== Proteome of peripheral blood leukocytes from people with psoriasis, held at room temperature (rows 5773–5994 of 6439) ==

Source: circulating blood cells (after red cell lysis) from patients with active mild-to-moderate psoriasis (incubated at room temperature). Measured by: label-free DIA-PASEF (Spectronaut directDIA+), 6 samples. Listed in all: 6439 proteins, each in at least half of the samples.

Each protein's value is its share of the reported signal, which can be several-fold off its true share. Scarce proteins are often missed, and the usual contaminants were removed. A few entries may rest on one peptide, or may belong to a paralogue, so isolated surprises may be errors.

5773. SECTM1 (Secreted and transmembrane protein 1) [2.8 ppm]
5774. PPP1R3B (Protein phosphatase 1 regulatory subunit 3B) [2.8 ppm]
5775. EPB41L3 (Erythrocyte membrane protein band 4.1 like 3) [2.7 ppm]
5776. TCAF2 (TRPM8 channel-associated factor 2) [2.7 ppm]
5777. LAT (Linker for activation of T-cells family member 1) [2.7 ppm]
5778. WASHC2C (WASH complex subunit 2C) [2.7 ppm]
5779. MED13L (Mediator of RNA polymerase II transcription subunit 13-like) [2.7 ppm]
5780. AFAP1 (Actin filament-associated protein 1) [2.7 ppm]
5781. TFIP11 (Tuftelin-interacting protein 11) [2.7 ppm]
5782. ZDHHC18 (Palmitoyltransferase ZDHHC18) [2.7 ppm]
5783. BAG4 (BAG family molecular chaperone regulator 4) [2.7 ppm]
5784. LILRB4 (Leukocyte immunoglobulin like receptor B4) [2.7 ppm]
5785. CLEC2B (C-type lectin domain family 2 member B) [2.7 ppm]
5786. TMEM128 (Transmembrane protein 128) [2.7 ppm]
5787. CNTROB (Centrobin) [2.7 ppm]
5788. ZNF330 (Zinc finger protein 330) [2.7 ppm]
5789. SLC35A1 (CMP-sialic acid transporter) [2.7 ppm]
5790. GPX7 (Glutathione peroxidase 7) [2.7 ppm]
5791. CD2 (T-cell surface antigen CD2) [2.7 ppm]
5792. PLXNA4 (Plexin-A4) [2.7 ppm]
5793. DLG3 (Disks large homolog 3) [2.7 ppm]
5794. TCF25 (Ribosome quality control complex subunit TCF25) [2.7 ppm]
5795. PRCC (Proline-rich protein PRCC) [2.7 ppm]
5796. TGFBI (Transforming growth factor-beta-induced protein ig-h3) [2.7 ppm]
5797. AZI2 (5-azacytidine-induced protein 2) [2.7 ppm]
5798. MIEF1 (Mitochondrial dynamics protein MIEF1) [2.7 ppm]
5799. NRDE2 (Nuclear exosome regulator NRDE2) [2.7 ppm]
5800. RGS6 (Regulator of G-protein signaling 6) [2.7 ppm]
5801. CDAN1 (Codanin-1) [2.7 ppm]
5802. DDX49 (Probable ATP-dependent RNA helicase DDX49) [2.7 ppm]
5803. GON7 (EKC/KEOPS complex subunit GON7) [2.7 ppm]
5804. LETMD1 (LETM1 domain-containing protein 1) [2.7 ppm]
5805. ARHGAP24 (Rho GTPase-activating protein 24) [2.6 ppm]
5806. GIMAP2 (GTPase IMAP family member 2) [2.6 ppm]
5807. DNAJC21 (DnaJ homolog subfamily C member 21) [2.6 ppm]
5808. ATP1A2 (Sodium/potassium-transporting ATPase subunit alpha-2) [2.6 ppm]
5809. KSR1 (Kinase suppressor of Ras 1) [2.6 ppm]
5810. CYP20A1 (Cytochrome P450 20A1) [2.6 ppm]
5811. PON1 (Serum paraoxonase/arylesterase 1) [2.6 ppm]
5812. CAB39L (Calcium-binding protein 39-like) [2.6 ppm]
5813. MTRES1 (Mitochondrial transcription rescue factor 1) [2.6 ppm]
5814. PPP1R11 (E3 ubiquitin-protein ligase PPP1R11) [2.6 ppm]
5815. UGCG (Ceramide glucosyltransferase) [2.6 ppm]
5816. CEP250 (Centrosome-associated protein CEP250) [2.6 ppm]
5817. THOC7 (THO complex subunit 7) [2.6 ppm]
5818. RNF41 (E3 ubiquitin-protein ligase NRDP1) [2.6 ppm]
5819. TSPAN33 (Tetraspanin-33) [2.6 ppm]
5820. AP5B1 (AP-5 complex subunit beta-1) [2.6 ppm]
5821. TUSC2 (Tumor suppressor candidate 2) [2.6 ppm]
5822. MTHFSD (Methenyltetrahydrofolate synthase domain-containing protein) [2.6 ppm]
5823. DAB2 (Disabled homolog 2) [2.6 ppm]
5824. RELB (Transcription factor RelB) [2.6 ppm]
5825. NUAK2 (NUAK family SNF1-like kinase 2) [2.6 ppm]
5826. OXER1 (Oxoeicosanoid receptor 1) [2.6 ppm]
5827. BYSL (Bystin) [2.6 ppm]
5828. ORC3 (Origin recognition complex subunit 3) [2.6 ppm]
5829. HDAC5 (Histone deacetylase 5) [2.6 ppm]
5830. TRPC3/TRPC6 (Short transient receptor potential channel 3) [2.6 ppm]
5831. AP5S1 (AP-5 complex subunit sigma-1) [2.6 ppm]
5832. DHRSX (Polyprenol dehydrogenase) [2.6 ppm]
5833. WDFY2 (WD repeat and FYVE domain-containing protein 2) [2.6 ppm]
5834. RAB3A (Ras-related protein Rab-3A) [2.6 ppm]
5835. KDM6A (Lysine-specific demethylase 6A) [2.6 ppm]
5836. MICALL2 (MICAL-like protein 2) [2.6 ppm]
5837. SP140 (Nuclear body protein SP140) [2.6 ppm]
5838. AKNA (Microtubule organization protein AKNA) [2.6 ppm]
5839. SAP30L (Histone deacetylase complex subunit SAP30L) [2.6 ppm]
5840. RPF2 (Ribosome production factor 2 homolog) [2.6 ppm]
5841. NOC3L (Nucleolar complex protein 3 homolog) [2.6 ppm]
5842. PIKFYVE (1-phosphatidylinositol 3-phosphate 5-kinase) [2.5 ppm]
5843. LYRM7 (Complex III assembly factor LYRM7) [2.5 ppm]
5844. CWC25 (Pre-mRNA-splicing factor CWC25 homolog) [2.5 ppm]
5845. SIGIRR (Single Ig IL-1-related receptor) [2.5 ppm]
5846. CASP12 (Inactive caspase-12) [2.5 ppm]
5847. TEC (Tyrosine-protein kinase Tec) [2.5 ppm]
5848. PGS1 (CDP-diacylglycerol--glycerol-3-phosphate 3-phosphatidyltransferase, mitochondrial) [2.5 ppm]
5849. NIBAN2 (Protein Niban 2) [2.5 ppm]
5850. ADGRG1 (Adhesion G-protein coupled receptor G1) [2.5 ppm]
5851. SBNO1 (Protein strawberry notch homolog 1) [2.5 ppm]
5852. RIT1 (GTP-binding protein Rit1) [2.5 ppm]
5853. CBLB (E3 ubiquitin-protein ligase CBL-B) [2.5 ppm]
5854. AKAP10 (A-kinase anchor protein 10, mitochondrial) [2.5 ppm]
5855. ODR4 (Protein odr-4 homolog) [2.5 ppm]
5856. KMT2D (Histone-lysine N-methyltransferase 2D) [2.5 ppm]
5857. SDHAF4 (Succinate dehydrogenase assembly factor 4, mitochondrial) [2.5 ppm]
5858. PEAR1 (Platelet endothelial aggregation receptor 1) [2.5 ppm]
5859. MRPS31 (Small ribosomal subunit protein mS31) [2.5 ppm]
5860. DHX57 (Putative ATP-dependent RNA helicase DHX57) [2.5 ppm]
5861. ZNF800 (Zinc finger protein 800) [2.5 ppm]
5862. NUDT9 (ADP-ribose pyrophosphatase, mitochondrial) [2.5 ppm]
5863. ASAP2 (Arf-GAP with SH3 domain, ANK repeat and PH domain-containing protein 2) [2.5 ppm]
5864. ARHGAP10 (Rho GTPase-activating protein 10) [2.5 ppm]
5865. PPP1R10 (Serine/threonine-protein phosphatase 1 regulatory subunit 10) [2.5 ppm]
5866. SLC18A2 (Synaptic vesicular amine transporter) [2.5 ppm]
5867. VEGFA (Vascular endothelial growth factor A, long form) [2.5 ppm]
5868. NLRP1 (NACHT, LRR and PYD domains-containing protein 1) [2.5 ppm]
5869. ABL1 (Tyrosine-protein kinase ABL1) [2.5 ppm]
5870. TICAM2 (TIR domain-containing adapter molecule 2) [2.5 ppm]
5871. ACBD6 (Acyl-CoA-binding domain-containing protein 6) [2.4 ppm]
5872. PHF14 (PHD finger protein 14) [2.4 ppm]
5873. ENDOG (Endonuclease G, mitochondrial) [2.4 ppm]
5874. FAM78A (Protein FAM78A) [2.4 ppm]
5875. IREB2 (Iron-responsive element-binding protein 2) [2.4 ppm]
5876. UBE2J1 (Ubiquitin-conjugating enzyme E2 J1) [2.4 ppm]
5877. INTS12 (Integrator complex subunit 12) [2.4 ppm]
5878. HAL (Histidine ammonia-lyase) [2.4 ppm]
5879. LRRC4 (Leucine-rich repeat-containing protein 4) [2.4 ppm]
5880. NIP7 (60S ribosome subunit biogenesis protein NIP7 homolog) [2.4 ppm]
5881. PRTFDC1 (Phosphoribosyltransferase domain-containing protein 1) [2.4 ppm]
5882. GOSR2 (Golgi SNAP receptor complex member 2) [2.4 ppm]
5883. RICTOR (Rapamycin-insensitive companion of mTOR) [2.4 ppm]
5884. UXS1 (UDP-glucuronic acid decarboxylase 1) [2.4 ppm]
5885. TNFRSF1A (Tumor necrosis factor receptor superfamily member 1A) [2.4 ppm]
5886. SFT2D3 (Vesicle transport protein SFT2C) [2.4 ppm]
5887. COQ7 (NADPH-dependent 3-demethoxyubiquinone 3-hydroxylase, mitochondrial) [2.4 ppm]
5888. IGHD (Immunoglobulin heavy constant delta) [2.4 ppm]
5889. SEC14L4 (SEC14-like protein 4) [2.4 ppm]
5890. CASC3 (Protein CASC3) [2.4 ppm]
5891. NSMCE2 (E3 SUMO-protein ligase NSE2) [2.4 ppm]
5892. RGS3 (Regulator of G-protein signaling 3) [2.4 ppm]
5893. INO80 (Chromatin-remodeling ATPase INO80) [2.4 ppm]
5894. CACUL1 (CDK2-associated and cullin domain-containing protein 1) [2.4 ppm]
5895. QRSL1 (Glutamyl-tRNA(Gln) amidotransferase subunit A, mitochondrial) [2.4 ppm]
5896. AKTIP (AKT-interacting protein) [2.4 ppm]
5897. WRNIP1 (ATPase WRNIP1) [2.4 ppm]
5898. CHST12 (Carbohydrate sulfotransferase 12) [2.4 ppm]
5899. WDR89 (WD repeat-containing protein 89) [2.4 ppm]
5900. ZBTB34 (Zinc finger and BTB domain-containing protein 34) [2.4 ppm]
5901. FNTB (Protein farnesyltransferase subunit beta) [2.4 ppm]
5902. ECHDC2 (Enoyl-CoA hydratase domain-containing protein 2, mitochondrial) [2.4 ppm]
5903. COG8 (Conserved oligomeric Golgi complex subunit 8) [2.3 ppm]
5904. CNRIP1 (CB1 cannabinoid receptor-interacting protein 1) [2.3 ppm]
5905. RSRC2 (Arginine/serine-rich coiled-coil protein 2) [2.3 ppm]
5906. CENPV (Centromere protein V) [2.3 ppm]
5907. PLCL1 (Inactive phospholipase C-like protein 1) [2.3 ppm]
5908. DGKQ (Diacylglycerol kinase theta) [2.3 ppm]
5909. TRMT61A (tRNA (adenine(58)-N(1))-methyltransferase catalytic subunit TRMT61A) [2.3 ppm]
5910. SELENOS (Selenoprotein S) [2.3 ppm]
5911. NUBP1 (Cytosolic Fe-S cluster assembly factor NUBP1) [2.3 ppm]
5912. CCDC50 (Coiled-coil domain-containing protein 50) [2.3 ppm]
5913. TMEM222 (Transmembrane protein 222) [2.3 ppm]
5914. NCAPD2 (Condensin complex subunit 1) [2.3 ppm]
5915. GNB5 (G protein subunit beta 5) [2.3 ppm]
5916. RLIG1 (RNA ligase 1) [2.3 ppm]
5917. RAB12 (Ras-related protein Rab-12) [2.3 ppm]
5918. PACS2 (Phosphofurin acidic cluster sorting protein 2) [2.3 ppm]
5919. NOL11 (Nucleolar protein 11) [2.3 ppm]
5920. CD22 (B-cell receptor CD22) [2.3 ppm]
5921. TDG (G/T mismatch-specific thymine DNA glycosylase) [2.3 ppm]
5922. SLFN11 (Schlafen family member 11) [2.3 ppm]
5923. NCKAP5L (Nck-associated protein 5-like) [2.3 ppm]
5924. RRP8 (Ribosomal RNA-processing protein 8) [2.3 ppm]
5925. LYRM9 (LYR motif-containing protein 9) [2.3 ppm]
5926. RPP21 (Ribonuclease P protein subunit p21) [2.3 ppm]
5927. MR1 (Major histocompatibility complex class I-related protein 1) [2.3 ppm]
5928. FBXO42 (F-box only protein 42) [2.3 ppm]
5929. MGAT5 (Alpha-1,6-mannosylglycoprotein 6-beta-N-acetylglucosaminyltransferase A) [2.3 ppm]
5930. CCDC137 (Coiled-coil domain-containing protein 137) [2.3 ppm]
5931. OSGEPL1 (tRNA N6-adenosine threonylcarbamoyltransferase, mitochondrial) [2.3 ppm]
5932. NDUFAF7 (Protein arginine methyltransferase NDUFAF7, mitochondrial) [2.3 ppm]
5933. EIF1AD (Probable RNA-binding protein EIF1AD) [2.2 ppm]
5934. RBBP6 (E3 ubiquitin-protein ligase RBBP6) [2.2 ppm]
5935. CAMKK1 (Calcium/calmodulin-dependent protein kinase kinase 1) [2.2 ppm]
5936. STK25 (Serine/threonine-protein kinase 25) [2.2 ppm]
5937. NF2 (Merlin) [2.2 ppm]
5938. ANKRD28 (Serine/threonine-protein phosphatase 6 regulatory ankyrin repeat subunit A) [2.2 ppm]
5939. GTF2H3 (General transcription factor IIH subunit 3) [2.2 ppm]
5940. ST14 (Suppressor of tumorigenicity 14 protein) [2.2 ppm]
5941. HGF (Hepatocyte growth factor) [2.2 ppm]
5942. TTI2 (TELO2-interacting protein 2) [2.2 ppm]
5943. BRD7 (Bromodomain-containing protein 7) [2.2 ppm]
5944. EPM2AIP1 (EPM2A-interacting protein 1) [2.2 ppm]
5945. ARID4B (AT-rich interactive domain-containing protein 4B) [2.2 ppm]
5946. IRAK1 (Interleukin-1 receptor-associated kinase 1) [2.2 ppm]
5947. RFXAP (Regulatory factor X-associated protein) [2.2 ppm]
5948. TERF1 (Telomeric repeat-binding factor 1) [2.2 ppm]
5949. GTF2H1 (General transcription factor IIH subunit 1) [2.2 ppm]
5950. CCN3 (CCN family member 3) [2.2 ppm]
5951. BRAT1 (Integrator complex assembly factor BRAT1) [2.2 ppm]
5952. USP16 (Ubiquitin carboxyl-terminal hydrolase 16) [2.2 ppm]
5953. TRIP6 (Thyroid receptor-interacting protein 6) [2.2 ppm]
5954. VEGFC (Vascular endothelial growth factor C) [2.2 ppm]
5955. TIMM29 (Mitochondrial import inner membrane translocase subunit Tim29) [2.2 ppm]
5956. GAPT (Protein GAPT) [2.2 ppm]
5957. SPTY2D1 (Protein SPT2 homolog) [2.2 ppm]
5958. DIS3L (DIS3-like exonuclease 1) [2.2 ppm]
5959. NXT1 (NTF2-related export protein 1) [2.2 ppm]
5960. ACSL6 (Long-chain-fatty-acid--CoA ligase 6) [2.2 ppm]
5961. ALDH1L2 (Mitochondrial 10-formyltetrahydrofolate dehydrogenase) [2.2 ppm]
5962. MRPS24 (Small ribosomal subunit protein uS3m) [2.2 ppm]
5963. PAK1IP1 (p21-activated protein kinase-interacting protein 1) [2.2 ppm]
5964. ACTR6 (Actin-related protein 6) [2.2 ppm]
5965. SSH2 (Protein phosphatase Slingshot homolog 2) [2.2 ppm]
5966. PKP1 (Plakophilin-1) [2.2 ppm]
5967. LBP (Lipopolysaccharide-binding protein) [2.2 ppm]
5968. EXOC6B (Exocyst complex component 6B) [2.2 ppm]
5969. NDUFB6 (NADH dehydrogenase [ubiquinone] 1 beta subcomplex subunit 6) [2.2 ppm]
5970. MPHOSPH6 (M-phase phosphoprotein 6) [2.2 ppm]
5971. SMARCD1 (SWI/SNF-related matrix-associated actin-dependent regulator of chromatin subfamily D member 1) [2.2 ppm]
5972. GNA15 (Guanine nucleotide-binding protein subunit alpha-15) [2.1 ppm]
5973. CASK (Peripheral plasma membrane protein CASK) [2.1 ppm]
5974. ITGAV (Integrin alpha-V) [2.1 ppm]
5975. CFLAR (CASP8 and FADD-like apoptosis regulator) [2.1 ppm]
5976. RAB3C (Ras-related protein Rab-3C) [2.1 ppm]
5977. DUS3L (tRNA-dihydrouridine(47) synthase [NAD(P)(+)]-like) [2.1 ppm]
5978. POLR1E (DNA-directed RNA polymerase I subunit RPA49) [2.1 ppm]
5979. UPRT (Uracil phosphoribosyltransferase homolog) [2.1 ppm]
5980. CFHR2 (Complement factor H-related protein 2) [2.1 ppm]
5981. FOS (Protein c-Fos) [2.1 ppm]
5982. SLC30A6 (Zinc transporter 6) [2.1 ppm]
5983. SMG1 (Serine/threonine-protein kinase SMG1) [2.1 ppm]
5984. HS2ST1 (Heparan sulfate 2-O-sulfotransferase 1) [2.1 ppm]
5985. CTDSP2 (Carboxy-terminal domain RNA polymerase II polypeptide A small phosphatase 2) [2.1 ppm]
5986. FRMD4B (FERM domain-containing protein 4B) [2.1 ppm]
5987. LZTR1 (Leucine-zipper-like transcriptional regulator 1) [2.1 ppm]
5988. SLC35D3 (Solute carrier family 35 member D3) [2.1 ppm]
5989. RBFA (Putative ribosome-binding factor A, mitochondrial) [2.1 ppm]
5990. ZNF564 (Zinc finger protein 564) [2.1 ppm]
5991. DNMT3A (DNA (cytosine-5)-methyltransferase 3A) [2.1 ppm]
5992. GNA11 (Guanine nucleotide-binding protein subunit alpha-11) [2.1 ppm]
5993. UBE2L6 (Ubiquitin/ISG15-conjugating enzyme E2 L6) [2.1 ppm]
5994. ATCAY (Caytaxin) [2.1 ppm]